# Sus scrofa SMARCE1 SWI/SNF related, matrix associated, actin dependent regulator of chromatin, subfamily e, member 1

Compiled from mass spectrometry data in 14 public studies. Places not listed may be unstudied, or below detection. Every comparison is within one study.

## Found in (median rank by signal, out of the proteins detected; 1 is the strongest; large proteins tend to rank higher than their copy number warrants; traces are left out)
- endometrium  #880 of 5100 (1 study)
- pancreatic ductal organoids  #1700 of 8300 (1 study)
- granulosa cells  #1500 of 3100 (1 study)
- longissimus dorsi muscle  #2000 of 5100 (1 study)
- airway leukocytes  #1400 of 2400 (1 study)
- pancreas  #2500 of 6500 (2 studies, 2100 to 2800)
- anterior pituitary cells  #2600 of 6400 (1 study)
- peripheral blood mononuclear cells  #1800 of 2800 (1 study)
- proximal colon  #2100 of 3500 (1 study)
- lung  #3000 of 6100 (1 study)
- cecum  #2300 of 3500 (1 study)
- stomach pylorus  #2100 of 3000 (1 study)
- duodenum  #2300 of 3500 (1 study)
- lung  #2800 of 4600 (1 study)
- pituitary gland  #3400 of 6400 (1 study)
- liver  #3900 of 5600 (1 study)

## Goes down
- 6 months vs 0 months old, large-body Lijiang pigs, in longissimus dorsi muscle of large-body Lijiang pigs: 2.7x (n=3)
- 6 months vs 0 months old, small-body Lijiang pigs, in longissimus dorsi muscle of small-body Lijiang pigs: 2x (n=3)